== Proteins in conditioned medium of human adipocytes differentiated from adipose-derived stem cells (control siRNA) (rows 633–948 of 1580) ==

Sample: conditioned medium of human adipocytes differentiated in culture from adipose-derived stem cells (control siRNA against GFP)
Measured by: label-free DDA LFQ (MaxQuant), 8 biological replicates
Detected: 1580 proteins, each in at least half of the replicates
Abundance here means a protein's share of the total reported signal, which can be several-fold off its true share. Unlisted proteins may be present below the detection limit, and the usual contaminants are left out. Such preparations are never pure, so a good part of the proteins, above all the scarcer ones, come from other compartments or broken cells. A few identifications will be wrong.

symbol	protein_id	abundance (ppm)
SFRP1	Q8N474	58
PLOD2	O00469	57
ARF1/ARF3/ARF5	P84077	57
RACK1	P63244	56
IAH1	Q2TAA2	56
UCHL3	P15374	55
COPG1	Q9Y678	55
HSPA9	P38646	54
PPP1CB	P62140	54
CNN2	Q99439	54
DSTN	P60981	54
HNRNPD	Q14103	54
TPD52L2	O43399	54
HMOX1	P09601	54
HNRNPA3	P51991	53
BPNT1	O95861	53
ADAMTS2	O95450	53
PITPNB	P48739	52
ANG	P03950	52
MVD	P53602	52
DIABLO	Q9NR28	52
PLXNB2	O15031	52
PDGFRB	P09619	51
COPB2	P35606	51
COPE	O14579	51
PAPPA	Q13219	51
ERH	P84090	51
ETF1	P62495	51
RAN	P62826	51
NUCB2	P80303	50
PRSS23	O95084	50
RBBP4	Q09028	50
OLFM2	O95897	49
SFPQ	P23246	49
PICALM	Q13492	49
STX12	Q86Y82	49
CYRIB	Q9NUQ9	49
RPLP2	P05387	49
CRYZ	Q08257	49
RECK	O95980	49
ECI1	P42126	49
NUTF2	P61970	48
RNASET2	O00584	48
NSFL1C	Q9UNZ2	48
PCYOX1	Q9UHG3	48
AGA	P20933	48
PAFAH1B1	P43034	48
LOXL3	P58215	48
ERP44	Q9BS26	47
S100A13	Q99584	47
PSMD5	Q16401	47
ADAM9	Q13443	47
GARS1	P41250	47
SEMA7A	O75326	47
VEGFD	O43915	46
METRNL	Q641Q3	46
AP1B1	Q10567	46
RAB11B/RAB11A	Q15907	46
CORO1B	Q9BR76	46
NUDT21	O43809	45
EIF3C/EIF3CL	Q99613	45
CFB	P00751	45
YWHAH	Q04917	45
APLP2	Q06481	45
STX7	O15400	44
PTGFRN	Q9P2B2	44
SEC22B	O75396	44
CARS1	P49589	44
H6PD	O95479	44
RPS3	P23396	44
EZR	P15311	44
MANBA	O00462	44
SERPINB1	P30740	44
PITPNA	Q00169	44
GMFB	P60983	43
PHPT1	Q9NRX4	43
ACSS2	Q9NR19	43
DYNLL2/DYNLL1	Q96FJ2	43
BLVRB	P30043	43
CAMK2D	Q13557	43
ASPH	Q12797	42
MAPK1	P28482	42
GNB1	P62873	42
PSMD3	O43242	42
IGF1	P05019	42
VPS29	Q9UBQ0	42
MGLL	Q99685	42
CZIB	Q9NWV4	41
MAP1B	P46821	41
EIF6	P56537	41
SKP1	P63208	41
CKAP4	Q07065	41
SNRPD3	P62318	41
DYNC1H1	Q14204	41
ADAM10	O14672	41
HLA-A/HLA-H	P04439	41
RAB1A/RAB1B/RAB1C	P62820	40
LBP	P18428	40
GALNS	P34059	40
PDXK	O00764	40
ATP5F1D	P30049	40
POFUT1	Q9H488	40
UBE2K	P61086	40
PREP	P48147	40
COPS6	Q7L5N1	40
FKBP4	Q02790	39
SF3B3	Q15393	39
C1QTNF5	Q9BXJ0	39
ATP6V1A	P38606	39
CLTB	P09497	39
ACAT2	Q9BWD1	39
PDGFD	Q9GZP0	39
GRN	P28799	39
TFG	Q92734	39
ITM2B	Q9Y287	39
USP14	P54578	39
SNRPD2	P62316	38
MGAT1	P26572	38
XRCC5	P13010	38
GNPDA2	Q8TDQ7	38
PNP	P00491	38
SUMO2	P61956	37
HAGH	Q16775	37
MTAP	Q13126	37
NNMT	P40261	37
SGSH	P51688	37
ATP6V1B2	P21281	37
USO1	O60763	36
ARMC5	Q96C12	36
COPB1	P53618	36
EPHX1	P07099	36
REXO2	Q9Y3B8	36
ALAD	P13716	36
NIPSNAP3A	Q9UFN0	36
MEGF8	Q7Z7M0	36
GGCT	O75223	36
MXRA8	Q9BRK3	36
MAMDC2	Q7Z304	35
BLVRA	P53004	35
EIF3B	P55884	35
LTBP3	Q9NS15	35
GRB2	P62993	35
RPS12	P25398	35
HADH	Q16836	34
DNAJC3	Q13217	34
ADISSP	Q9GZN8	34
PSMD11	O00231	34
NAP1L4	Q99733	34
COPS2	P61201	34
AAMDC	Q9H7C9	33
PML	P29590	33
CBX3	Q13185	33
GLB1	P16278	33
API5	Q9BZZ5	32
COPS5	Q92905	32
AMPH	P49418	32
BASP1	P80723	32
DCTN1	Q14203	32
EIF2S3/EIF2S3B	P41091	32
UBE2D3	P61077	32
PRMT1	Q99873	32
PSMD9	O00233	32
CACYBP	Q9HB71	32
PSMD6	Q15008	31
BLMH	Q13867	31
CXCL12	P48061	31
CPA4	Q9UI42	31
FAHD1	Q6P587	31
TXNDC12	O95881	31
RTN3	O95197	31
FUBP1	Q96AE4	31
FAP	Q12884	30
SUMF2	Q8NBJ7	30
CNPY2	Q9Y2B0	30
GPS1	Q13098	30
SEC31A	O94979	30
HPRT1	P00492	30
GAS6	Q14393	30
PCDH18	Q9HCL0	30
GOLM1	Q8NBJ4	30
DBN1	Q16643	30
NAGK	Q9UJ70	30
POGLUT3	Q7Z4H8	30
AHNAK2	Q8IVF2	30
HSD17B4	P51659	30
COL4A3	Q01955	29
AP1G1	O43747	29
ACTR1A/ACTR1B	P61163	29
PTPN11	Q06124	29
FAT1	Q14517	29
CTBS	Q01459	29
EIF3A	Q14152	29
SRSF1	Q07955	29
PSMB8	P28062	29
PAFAH1B2	P68402	29
SCP2	P22307	29
DENR	O43583	29
CMPK1	P30085	29
NIT2	Q9NQR4	29
CRYL1	Q9Y2S2	29
OLA1	Q9NTK5	28
GYG1	P46976	28
PLA2G15	Q8NCC3	28
PPL	O60437	28
COPS3	Q9UNS2	28
PRKAR1A	P10644	28
PPP1R14B	Q96C90	28
ITGB1	P05556	28
PSMD13	Q9UNM6	28
FIS1	Q9Y3D6	28
CUTA	O60888	28
EIF3L	Q9Y262	28
BPNT2	Q9NX62	28
TRHDE	Q9UKU6	28
U2AF2	P26368	28
CAB39	Q9Y376	27
CCN1	O00622	27
GUSB	P08236	27
SUMF1	Q8NBK3	27
COL4A5	P29400	27
TXNDC16	Q9P2K2	27
SNRPA/SNRPB2	P09012	27
C16orf89	Q6UX73	27
MMP14	P50281	27
NUDC	Q9Y266	27
XRCC6	P12956	27
PCK1	P35558	27
COL6A6	A6NMZ7	27
CD36	P16671	26
YKT6	O15498	26
BCL2L13	Q9BXK5	26
CS	O75390	26
HIBCH	Q6NVY1	26
ACOT1/ACOT2	Q86TX2	26
LIMA1	Q9UHB6	26
SSBP1	Q04837	26
FKBP2	P26885	26
ASL	P04424	26
SERBP1	Q8NC51	26
UBE2I	P63279	26
HNRNPR	O43390	26
PURA	Q00577	25
TXNL1	O43396	25
PAIP1	Q9H074	25
RMDN1	Q96DB5	25
MYH10	P35580	25
SMPDL3A	Q92484	25
PPP3CA/PPP3CB	Q08209	25
CAVIN3	Q969G5	25
PFDN2	Q9UHV9	25
SNX12	Q9UMY4	25
EFNB1	P98172	25
GSTT1	P30711	25
ARSB	P15848	25
PTPRF	P10586	25
NQO2	P16083	25
GLRX3	O76003	25
XPNPEP1	Q9NQW7	24
PSMD1	Q99460	24
AP2S1	P53680	24
EPRS1	P07814	24
DBNL	Q9UJU6	24
RGMB	Q6NW40	24
ENO2	P09104	24
IMMT	Q16891	24
DYNLRB1/DYNLRB2	Q9NP97	24
CRELD2	Q6UXH1	24
SLC3A2	P08195	24
OMD	Q99983	23
HDHD2	Q9H0R4	23
CLTA	P09496	23
HLA-C	P10321	23
BIN1	O00499	23
IST1	P53990	23
MAGOH/MAGOHB	P61326	23
LAMP2	P13473	23
DNASE2	O00115	23
RUVBL1	Q9Y265	23
SNRPN/SNRPB	P63162	23
LPP	Q93052	23
IPO9	Q96P70	23
AXL	P30530	22
SEPTIN9	Q9UHD8	22
DNAJC8	O75937	22
DCXR	Q7Z4W1	22
LAMTOR3	Q9UHA4	22
NIBAN2	Q96TA1	22
CPM	P14384	22
PCBP2/PCBP3	Q15366	22
CSAD	Q9Y600	22
AP3B1	O00203	22
KRT18	P05783	22
CSE1L	P55060	22
PUF60	Q9UHX1	22
SCRN1	Q12765	22
SF3A1	Q15459	21
ARPC1A	Q92747	21
ADPRS	Q9NX46	21
VAPA	Q9P0L0	21
RCN2	Q14257	21
ACO1	P21399	21
RUVBL2	Q9Y230	21
LIPA	P38571	21
COPS7A	Q9UBW8	21
FAM20C	Q8IXL6	21
FAM114A1	Q8IWE2	21
GORASP2	Q9H8Y8	21
CILP	O75339	21
CTSF	Q9UBX1	20
IGFBP2	P18065	20
TNFRSF11B	O00300	20
HSPA13	P48723	20
MVP	Q14764	20
CDC37	Q16543	20
KTN1	Q86UP2	20
RAP1GDS1	P52306	20